== Nom1 (Nucleolar MIF4G domain-containing protein 1) in Mus musculus ==

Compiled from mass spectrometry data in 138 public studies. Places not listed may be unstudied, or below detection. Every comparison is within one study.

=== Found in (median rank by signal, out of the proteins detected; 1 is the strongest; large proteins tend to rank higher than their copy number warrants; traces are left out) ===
- MH22a cells  rank 340 of 6300 (1 study)
- cortical GFP-negative cells  rank 770 of 3200 (1 study)
- Th17 cells  rank 1100 of 6000 (1 study)
- MIN6 cells  rank 1400 of 8300 (1 study)
- T-cell blasts  rank 1000 of 4100 (1 study)
- muscle-tendon junction  rank 1100 of 3400 (1 study)
- E0771 cells  rank 1600 of 6000 (1 study)
- activated CD4+ T cells  rank 1600 of 4600 (2 studies, 1400 to 1900)
- small intestine  rank 1800 of 5200 (1 study)
- intestinal crypts  rank 1700 of 4100 (1 study)
- induced regulatory T cells  rank 1800 of 3800 (1 study)
- skeletal muscle  rank 2400 of 5900 (2 studies, 1100 to 3800)
- CD8+ T cells  rank 2600 of 6700 (11 studies, middle half 2200 to 3100)
- immortalized macrophages  rank 2300 of 4900 (1 study)
- colon epithelium (Mus musculus with Citrobacter rodentium)  rank 2600 of 6300 (1 study)
- blastocyst  rank 2400 of 5200 (2 studies, 2000 to 2800)
- IMG microglial cells  rank 2900 of 7700 (2 studies, 2800 to 3100)
- B16-F10 cells  rank 2900 of 7400 (1 study)
- embryonic stem cells  rank 2500 of 5200 (19 studies, middle half 2100 to 3100)
- T cells  rank 2800 of 6800 (2 studies, 2800 to 2900)
- striatum  rank 3100 of 7800 (1 study)
- Pfa1 cells  rank 2300 of 4100 (1 study)
- late 2-cell embryo  rank 2600 of 5200 (2 studies, 2500 to 2700)
- J774A.1 cells  rank 2800 of 5900 (1 study)
- kidney medullary cells  rank 2300 of 4200 (1 study)
- blood progenitor cells  rank 3300 of 8300 (1 study)
- immortalized bone marrow-derived macrophages  rank 2800 of 5700 (2 studies, 2400 to 3100)
- LM3 cells  rank 2800 of 5800 (1 study)
- Th2 cells  rank 3200 of 7200 (2 studies, 3000 to 3400)
- fetal liver HSPCs  rank 2300 of 3800 (1 study)
- lung adenocarcinoma cells  rank 2900 of 5500 (1 study)
- KP-1 cells  rank 2300 of 3600 (1 study)
- NIH-3T3 cells  rank 3100 of 6200 (4 studies, 2800 to 4400)
- spermatocytes  rank 3300 of 7000 (1 study)
- gastruloids  rank 2800 of 5000 (1 study)
- lymph node T cells  rank 3300 of 7000 (1 study)
- NSC-34 cells  rank 3200 of 6300 (1 study)
- naive CD8+ T cells  rank 2700 of 4700 (2 studies, 1900 to 3500)
- embryo  rank 3000 of 5700 (1 study)
- N9 microglia  rank 3200 of 6300 (1 study)
- hippocampus  rank 3800 of 8400 (1 study)
- intestinal organoids  rank 2800 of 4600 (1 study)
- MEF cells  rank 2900 of 5100 (1 study)
- primary myoblasts  rank 2900 of 5000 (2 studies, 2100 to 3800)
- activated B cells  rank 3600 of 7800 (2 studies, 2700 to 4600)
- somites  rank 3600 of 7500 (1 study)
- B cells  rank 3400 of 6800 (2 studies, 3300 to 3500)
- cytotoxic T cells  rank 3200 of 6000 (3 studies, 2800 to 4600)
- B16 cells  rank 3100 of 5600 (1 study)
- bone marrow inflammatory monocytes  rank 3400 of 6700 (1 study)
- LLC cells  rank 3100 of 5500 (1 study)
- posterior presomitic mesoderm  rank 3600 of 7400 (1 study)
- CD4+ T cells  rank 3600 of 7200 (4 studies, 2200 to 4700)
- colon epithelial cells  rank 3700 of 7700 (1 study)
- BMA3.1A7 cells  rank 3100 of 5500 (1 study)
- Neuro-2a cells  rank 3600 of 7200 (2 studies, 3000 to 4200)
- head  rank 3200 of 5800 (1 study)
- embryonic fibroblasts  rank 3400 of 6500 (11 studies, middle half 2900 to 4300)
- spinal cord stem cell cultures  rank 3000 of 4900 (1 study)
- ML-1 cells  rank 3600 of 7000 (1 study)
- pluripotent stem cells  rank 3600 of 7000 (1 study)
- spermatogonia  rank 3400 of 5900 (2 studies, 2500 to 4200)
- anterior presomitic mesoderm  rank 3800 of 7500 (1 study)
- fibroblasts  rank 3900 of 7900 (1 study)
- muscle stem cells  rank 3700 of 6900 (1 study)
- spleen  rank 4200 of 8800 (2 studies, 3100 to 5400)
- hepatoma cells  rank 4200 of 8600 (1 study)
- MutuDC cells  rank 3700 of 6400 (1 study)
- Ba/F3 cells  rank 3500 of 5300 (2 studies, 3100 to 3800)
- bone marrow-derived macrophages  rank 4300 of 7800 (1 study)
- BV-2 cells  rank 3800 of 6200 (3 studies, 2000 to 4800)
- embryo head  rank 4200 of 7400 (1 study)
- RAW264.7 cells  rank 3900 of 6200 (1 study)
- small cell lung cancer cells  rank 3800 of 5700 (1 study)
- hematopoietic progenitor cells  rank 4100 of 6600 (1 study)
- kidney  rank 4800 of 8200 (2 studies, 3400 to 6300)
- CGR8 cells  rank 4200 of 6000 (1 study)
- testis  rank 4700 of 7200 (1 study)
- thymus  rank 5300 of 8000 (1 study)
- liver  rank 5600 of 8600 (2 studies, 4500 to 6600)
- glomeruli  rank 6400 of 9700 (1 study)

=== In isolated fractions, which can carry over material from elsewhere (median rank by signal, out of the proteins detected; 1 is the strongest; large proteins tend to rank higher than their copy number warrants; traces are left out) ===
- embryonic stem cells, chromatin  rank 840 of 3500 (3 studies, 720 to 900)
- pluripotent stem cells, chromatin  rank 1200 of 5600 (1 study)
- mesothelial cells, membranes  rank 1200 of 6000 (1 study)
- early differentiated embryonic stem cells, chromatin  rank 1100 of 4200 (1 study)
- embryonic stem cells, nucleus  rank 1600 of 6700 (1 study)

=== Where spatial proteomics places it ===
- nucleus, non-chromatin  E14TG2a cells

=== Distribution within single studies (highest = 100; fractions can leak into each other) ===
- blastocyst 100, morula 82, 8-cell embryo 80, 4-cell embryo 52, down to MII oocytes 18
- small intestine 100, kidney 52, liver 43, large intestine 17

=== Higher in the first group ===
- 8-cell embryo vs 4-cell embryo [mouse oocytes and preimplantation embryos]: 1.5× (n=3)
- LPS + IL-4 stimulation vs naive [primary B cells from mouse lymph nodes, activated in culture]: 1.7× (n=3)
- activated vs naive [primary B cells from mouse lymph nodes]: 2.6× (n=3)
- LPS and IL-4 (24 h) vs naive [CD19+ B cells sorted from lymph nodes of adult C57BL/6 mice]: 1.8× (n=3)
- TLR9 ligand added vs none, in wild-type B cells stimulated with anti-IgM and anti-CD40 [splenic CD23+ B cells from mice, purified and stimulated in vitro]: 1.4× (n=4)
- anti-CD40 + IL-4 (40 h) vs naive [B cells purified from lymph nodes of adult C57BL/6 mice]: 1.7× (n=3)
- anti-IgM + anti-CD40 + IL-4 (40 h) vs naive [B cells purified from lymph nodes of adult C57BL/6 mice]: 1.6× (n=3)
- anti-IgM + IL-4 (40 h) vs naive [B cells purified from lymph nodes of adult C57BL/6 mice]: 1.6× (n=3)
- leukemia with homozygous mutant IL7R vs control pro/pre-B cells [sorted CD45-intermediate B220-intermediate IgM-negative pro- and pre-B cell precursors from bone marrow of mice]: 2× (n=3)
- CD3/CD28 activation for 24 h vs non-stimulated, empty vector [primary CD4+ T cells from mice transduced with an empty vector]: 1.7× (n=4)
- CD3/CD28 activation for 48 h vs non-stimulated, empty vector [primary CD4+ T cells from mice transduced with an empty vector]: 1.9× (n=4)
- CRM12 C. rodentium-attached cells (6 dpi) vs uninfected [EpCAM+ colonic epithelial cells sorted from distal colon of C57BL/6 mice]: 1.3× (n=3)
- CYLD-deficient vs wild-type, day 4 of reprogramming [mouse embryonic fibroblasts and early iPSC colonies during reprogramming with Yamanaka factors]: 1.8× (n=3)
- wild-type Citrobacter rodentium infection vs uninfected [intestinal epithelial cells isolated from the colon of mice]: 2× (n=2)
- osmotic stress (sucrose 450 mosm/L, 24 h) vs control medium, both mock transfected [mouse embryonic fibroblast (MEF) cells]: 1.9× (n=5)
- osmotic stress (sucrose 450 mosm/L, 24 h) vs control medium, both Bpgm knockdown [mouse embryonic fibroblast (MEF) cells]: 1.9× (n=5)
- IFN-γ and LPS (24 h) vs untreated [mouse RAW264.7 macrophage cell line]: 2.6× (n=3, technical repeats)

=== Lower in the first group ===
- MYCi361 vs untreated, both activated [primary B cells from mouse lymph nodes]: 1.6× (n=3)
- quizartinib (24 h) vs untreated [mouse Ba/F3 cells expressing FLT3-ITD with the insertion in the juxtamembrane domain]: 1.6× (n=4)
- mTOR inhibitor (5 days) vs normal E4.5 [single pre-implantation mouse embryos]: 1.6× (n=4)
- C. rodentium-attached vs non-attached cells, wild-type infection at 6 dpi [EpCAM+ colonic epithelial cells sorted from distal colon of C57BL/6 mice]: 1.8× (n=3)
- C. rodentium-attached vs non-attached cells, CRM12 infection at 6 dpi [EpCAM+ colonic epithelial cells sorted from distal colon of C57BL/6 mice]: 1.6× (n=3)
- 2i + LIF medium vs serum + LIF medium [chromatin purified by SPACE from 46C mouse embryonic stem cells]: 1.9× (n=2)
- Ctu1 knockout vs control, both with 50 nM rapamycin [mouse EPP2 pancreatic cancer cells with doxycycline-induced Cas9]: 1.6× (n=5)
- Elp3 knockout vs control, both with 50 nM rapamycin [mouse EPP2 pancreatic cancer cells with doxycycline-induced Cas9]: 1.5× (n=5)
- differentiated enterocyte-like state (Wnt inhibition with IWP-2) vs crypt-like state (Wnt stimulation with CHIR99021) [mini-gut organoids grown from mouse Lgr5+ intestinal stem cells in Matrigel]: 2.2× (n=3)
- differentiated (Wnt inhibition, IWP-2) vs crypt-like (Wnt stimulation, CHIR99021) [mini-gut organoids grown in Matrigel from mouse Lgr5+ intestinal stem cells]: 2.3× (n=3)
- 4 weeks vs 1 week of age [kidney of C57BL/6J mice]: 2.1× (n=10)
- ethanol vs untreated, in wild-type cells [mouse kidney medullary (KM) cells]: 2.1× (n=3)
- zygotene vs leptotene spermatocytes [sorted male germ cells from mouse testis]: 1.9× (n=3)

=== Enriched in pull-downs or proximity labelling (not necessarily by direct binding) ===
- EU-labelled vs no-EU control, 6 h of NANOG degradation [EU-RNA click-chemistry pull-downs from mouse embryonic stem cells]: quantified only in EU 6 h (n=3)

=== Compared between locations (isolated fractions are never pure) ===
- GFP-positive interneurons vs GFP-negative cells, both from sham mice [Mus musculus]: 3.1× lower (n=6)
- exosomes vs parental cell lysate [Mus musculus T-cell blasts]: 490× lower (n=3)
- TIS vs parental cell lysate [Mus musculus T-cell blasts]: 68× lower (n=3)
- tendon vs muscle-tendon junction [soleus muscle of mice, dissected into parts]: 4.7× lower (n=4)

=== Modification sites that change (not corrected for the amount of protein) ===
- S256 phosphorylation (Q3UFM5): quizartinib (24 h) vs untreated [mouse Ba/F3 cells expressing FLT3-ITD with the insertion in the juxtamembrane domain]: 1.9× lower (n=4)
- S315 phosphorylation (Q3UFM5): JAK2 V617F vs wild-type JAK2, both untreated [mouse Ba/F3 pro-B cells expressing JAK2]: 2.4× lower (n=4)
- S315 phosphorylation (Q3UFM5): HBSS starvation (1 h) vs fed DMEM, in ULK1-re-expressing cells [ULK1/ULK2 double knockout mouse embryonic fibroblasts]: 1.7× lower (n=5)
- S326 phosphorylation (Q3UFM5): HBSS starvation (1 h) vs fed DMEM, in ULK1-re-expressing cells [ULK1/ULK2 double knockout mouse embryonic fibroblasts]: 1.5× lower (n=5)